== Mus musculus Ogt, UDP-N-acetylglucosamine--peptide N-acetylglucosaminyltransferase 110 kDa subunit (entries 1 to 195 of 390) ==

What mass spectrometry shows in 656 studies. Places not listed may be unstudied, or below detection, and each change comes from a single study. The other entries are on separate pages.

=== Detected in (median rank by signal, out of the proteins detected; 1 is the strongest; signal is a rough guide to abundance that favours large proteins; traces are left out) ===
saliva: #210 of 2700 (1 study)
activated CD4+ T cells: #340 of 4600 (2 studies, 310 to 370)
embryo head: #460 of 7400 (1 study)
lymph node T cells: #450 of 7000 (1 study)
KPK cells: #320 of 3700 (1 study)
thalamus: #560 of 8800 (1 study)
CGR8 cells: #480 of 6000 (1 study)
ML-1 cells: #580 of 7000 (1 study)
KP-1 cells: #420 of 3600 (1 study)
retinal progenitor cells: #480 of 4700 (1 study)
B16-F10 cells: #600 of 7400 (1 study)
hepatoma cells: #710 of 8600 (1 study)
neocortex: #550 of 5100 (1 study)
activated B cells: #680 of 7800 (2 studies, 580 to 770)
cortical neurons (Mus musculus with West Nile virus): #540 of 4800 (1 study)
forebrain excitatory neurons: #530 of 4700 (1 study)
prefrontal cortex: #590 of 5600 (4 studies, 270 to 880)
blood progenitor cells: #720 of 8300 (1 study)
somites: #700 of 7500 (1 study)
MIN6 cells: #640 of 5600 (2 studies, 360 to 910)
anterior presomitic mesoderm: #750 of 7500 (1 study)
posterior presomitic mesoderm: #750 of 7400 (1 study)
spinal cord stem cell cultures: #620 of 4900 (1 study)
spermatogonia: #740 of 5900 (2 studies, 560 to 910)
cerebral cortex: #650 of 4500 (15 studies, middle half 450 to 1000)
head: #730 of 5800 (1 study)
midbrain: #690 of 5100 (1 study)
MutuDC cells: #780 of 6400 (1 study)
activated splenocytes: #700 of 5000 (1 study)
cortex: #590 of 3400 (4 studies, 550 to 1100)
striatum: #710 of 4900 (10 studies, middle half 630 to 850)
cytotoxic T cells: #860 of 6600 (5 studies, 680 to 1000)
embryonic stem cells: #760 of 5000 (25 studies, middle half 600 to 1000)
quadriceps muscle: #720 of 4200 (2 studies, 460 to 980)
colon epithelium (Mus musculus with Citrobacter rodentium): #890 of 6300 (1 study)
NSC-34 cells: #910 of 6300 (1 study)
corpus callosum: #820 of 5100 (2 studies, 670 to 960)
hippocampus: #740 of 4200 (43 studies, middle half 620 to 980)
Th2 cells: #980 of 7200 (2 studies, 940 to 1000)
gastruloids: #850 of 5000 (1 study)
cultured hippocampal neurons: #800 of 4400 (1 study)
bone marrow pro/pre-B cells: #790 of 4200 (1 study)
Ba/F3 cells: #870 of 4900 (3 studies, 710 to 930)
preCFU-E bone marrow progenitors: #830 of 4400 (1 study)
pancreatic cancer cells: #1100 of 7100 (1 study)
spinal cord neural stem cells: #930 of 5400 (1 study)
fibroblasts: #1000 of 6400 (2 studies, 970 to 1000)
kidney medullary cells: #840 of 4200 (1 study)
cortico-hippocampal neurons: #800 of 3800 (1 study)
spleen B cells: #1000 of 5900 (2 studies, 980 to 1000)
naive CD4+ T cells: #820 of 3800 (3 studies, 800 to 1100)
nucleus accumbens: #800 of 3600 (2 studies, 660 to 930)
embryonic cerebral cortex: #1100 of 6200 (2 studies, 860 to 1300)
E0771 cells: #1000 of 6000 (1 study)
cortical astrocytes: #1100 of 6500 (1 study)
brain: #900 of 4400 (46 studies, middle half 670 to 1100)
T cells: #1100 of 6100 (3 studies, 750 to 1200)
T-cell blasts: #880 of 4100 (1 study)
blastocyst: #910 of 4300 (4 studies, 750 to 1800)
mammary tumor cells: #730 of 2700 (1 study)
cortical cultures (Mus musculus with Human alphaherpesvirus 1): #900 of 4100 (1 study)
preMegE bone marrow progenitors: #920 of 4200 (1 study)
iKras PDAC cells: #1000 of 5100 (1 study)
reticulocytes: #640 of 2000 (1 study)
Th17 cells: #970 of 4600 (2 studies, 770 to 1200)
CD4+ T cells: #1200 of 6600 (8 studies, middle half 980 to 1400)
dentate gyrus granule cell layer: #880 of 3700 (1 study)
pluripotent stem cells: #1200 of 7000 (1 study)
B cells: #1100 of 6000 (3 studies, 300 to 2000)
late 2-cell embryo: #1100 of 5200 (2 studies, 1000 to 1100)
medial prefrontal cortex: #720 of 2400 (1 study)
LM3 cells: #1100 of 5800 (1 study)
hypothalamus: #1100 of 5000 (8 studies, middle half 870 to 1500)
neuroblastoma tumor: #1400 of 8200 (2 studies, 1300 to 1500)
embryo: #1100 of 5400 (2 studies, 620 to 1600)
immortalized macrophages: #1100 of 4900 (1 study)
cortical cultures: #1000 of 4200 (1 study)
heart left ventricle: #1100 of 5000 (3 studies, 1100 to 1600)
inhibitory forebrain neurons: #960 of 3800 (1 study)
CD8+ T cells: #1300 of 6500 (15 studies, middle half 870 to 1400)
AML cells: #1200 of 5600 (1 study)
dentate gyrus: #970 of 3800 (2 studies, 680 to 1300)
late 1-cell embryo: #1100 of 5200 (2 studies, 1000 to 1300)
hippocampal slice culture: #660 of 1800 (1 study)
frontal cortex: #1200 of 5400 (2 studies, 970 to 1400)
MII oocytes: #1200 of 5200 (3 studies, 950 to 1200)
spleen T cells: #930 of 3300 (1 study)
reprogrammed hepatocytes: #1000 of 3800 (1 study)
morula: #1100 of 4300 (2 studies, 870 to 1300)
4-cell embryo: #970 of 3600 (2 studies, 950 to 1000)
colon epithelial cells: #1300 of 5800 (4 studies, 1000 to 2600)
preosteoclasts: #1200 of 5600 (1 study)
immortalized bone marrow-derived macrophages: #1200 of 5100 (3 studies, 1100 to 2300)
forebrain: #1100 of 4700 (2 studies, 880 to 1400)
B16 cells: #1200 of 5600 (1 study)
hippocampal neurons: #1400 of 7300 (2 studies)
cortical neurons: #1200 of 5200 (8 studies, middle half 810 to 1400)
hippocampal CA pyramidal cell layer: #1000 of 3800 (1 study)
N9 microglia: #1300 of 6300 (1 study)
alveolar type 2 cells: #1000 of 3700 (1 study)
neural progenitor cells: #1200 of 4600 (2 studies, 750 to 1600)
mIMCD-3 cells: #1200 of 5100 (2 studies, 1100 to 1300)
soleus muscle: #1200 of 4800 (5 studies, 770 to 2600)
lung tumor: #1200 of 5000 (2 studies, 820 to 1600)
8-cell embryo: #1100 of 3900 (2 studies, 1000 to 1100)
neural retina: #1400 of 6200 (2 studies, 1100 to 1600)
spermatocytes: #1500 of 7000 (1 study)
thymus: #1600 of 7800 (3 studies, 1000 to 1700)
bEnd.3 cells: #1300 of 5300 (2 studies, 1000 to 1600)
lineage-negative bone marrow cells: #1100 of 4000 (1 study)
cardiac outflow tract: #1400 of 6200 (1 study)
LLC cells: #1300 of 5500 (1 study)
intestinal organoids: #1200 of 4600 (3 studies, 1000 to 1400)
AML12 cells: #1200 of 4100 (3 studies, 1100 to 1600)
tenocytes: #1400 of 6200 (1 study)
cerebral microvessels: #880 of 2300 (1 study)
lung fibroblasts: #1500 of 7100 (1 study)
tail tendon: #910 of 2300 (1 study)
1-cell embryo: #940 of 2500 (1 study)
olfactory bulb: #1200 of 3600 (3 studies, 790 to 1300)
adipose tissue: #1600 of 6500 (1 study)
CLU177 cells: #1200 of 4100 (1 study)
small cell lung cancer cells: #1500 of 5700 (1 study)
diaphragm: #1500 of 6100 (1 study)
motor cortex: #890 of 2100 (1 study)
IMG microglial cells: #1700 of 7700 (2 studies, 1600 to 1900)
MPC3 cells: #990 of 2500 (1 study)
NIH-3T3 cells: #1400 of 5300 (6 studies, 1100 to 2300)
spinal cord macrophages: #1800 of 8400 (1 study)
RAW264.7 cells: #1400 of 5100 (4 studies, 140 to 2000)
muscle stem cells: #1500 of 5900 (2 studies, 1200 to 1900)
primary neurons: #1900 of 9200 (1 study)
ileum: #1600 of 6100 (1 study)
leukemia stem cells: #1600 of 6100 (2 studies, 1200 to 2000)
Hoxb8 progenitor cells: #1400 of 4800 (1 study)
primary myoblasts: #1500 of 5000 (2 studies, 1400 to 1500)
C2C12 cells: #1600 of 6100 (2 studies, 1600 to 1700)
glomeruli: #2000 of 9700 (1 study)
RAW264.7 cells (Mus musculus with Streptococcus suis): #1100 of 2800 (1 study)
cerebellum: #1200 of 3600 (11 studies, middle half 1100 to 1500)
bone marrow inflammatory monocytes: #1700 of 6700 (1 study)
naive CD8+ T cells: #1400 of 4700 (2 studies, 1300 to 1500)
podocytes: #1500 of 5500 (2 studies, 1400 to 1700)
muscle satellite cells: #1100 of 2700 (1 study)
muscle: #1200 of 3500 (2 studies, 1100 to 1400)
2-cell embryo: #1000 of 2200 (1 study)
embryonic fibroblasts: #1600 of 5900 (22 studies, middle half 1200 to 1900)
bone marrow-derived macrophages: #1700 of 6100 (9 studies, middle half 1400 to 2400)
hematopoietic progenitor cells: #1800 of 6600 (1 study)
bone marrow: #1400 of 4400 (4 studies, 900 to 2100)
Purkinje cells: #1100 of 2600 (1 study)
γδT17 cells: #1700 of 6100 (1 study)
ovary: #1800 of 6900 (2 studies, 1500 to 2200)
spleen: #1800 of 6300 (12 studies, middle half 1500 to 1900)
retina: #1500 of 4500 (12 studies, middle half 1200 to 1700)
pancreatic cancer organoids: #1600 of 5100 (1 study)
pancreatic epithelial cells: #1700 of 5400 (1 study)
BV-2 cells: #1800 of 6100 (4 studies, 1300 to 2000)
MH22a cells: #1800 of 6300 (1 study)
lung neutrophils: #1400 of 4000 (2 studies, 1000 to 1900)
activated T cells: #1100 of 2300 (1 study)
ventral tegmental area: #1300 of 3200 (1 study)
proximal colon: #1800 of 5900 (1 study)
distal colon: #1800 of 6000 (1 study)
natural killer cells: #1600 of 4600 (2 studies, 1200 to 1900)
macrophages: #1700 of 5500 (2 studies, 1500 to 2000)
rectus femoris muscle: #1200 of 2700 (1 study)
cancer-associated fibroblasts: #1700 of 5500 (1 study)
neural stem cells: #1500 of 4000 (3 studies, 560 to 1500)
mixed forebrain culture: #1400 of 3300 (1 study)
lung adenocarcinoma cells: #1800 of 5500 (1 study)
Hoxb8-FL cells: #1200 of 2600 (1 study)
NCU10K cells: #1400 of 3600 (1 study)
bone marrow monocytes: #1500 of 4100 (1 study)
blood basophils: #1500 of 3700 (1 study)
pancreatic islets: #2000 of 7200 (4 studies, 1600 to 3600)
pre-B cells: #1300 of 3000 (2 studies, 1200 to 1400)
lung tumor-derived cells: #1100 of 1800 (1 study)
cortical projection neurons: #950 of 1400 (1 study)
kidney: #1900 of 5800 (20 studies, middle half 1600 to 2500)
full-grown oocytes: #1600 of 3800 (2 studies, 1300 to 1800)
back skin: #1500 of 3600 (1 study)
calvaria: #1700 of 4600 (1 study)
BMA3.1A7 cells: #1900 of 5500 (1 study)
J774A.1 cells: #2000 of 5900 (1 study)
lens fiber cells: #1200 of 2300 (1 study)
femur: #2000 of 6200 (1 study)
forearm bone: #2100 of 6400 (1 study)
bone marrow neutrophils: #1700 of 4000 (3 studies, 1200 to 1800)
MEF cells: #1900 of 5100 (1 study)
brainstem: #1900 of 5000 (2 studies, 1800 to 2000)
liver endothelial cells: #1700 of 4100 (1 study)
cardiomyocytes: #2000 of 5800 (2 studies, 1100 to 3000)
Hoxb8-derived macrophages: #1900 of 5100 (2 studies, 1700 to 2200)
thoracic aorta: #2400 of 7900 (1 study)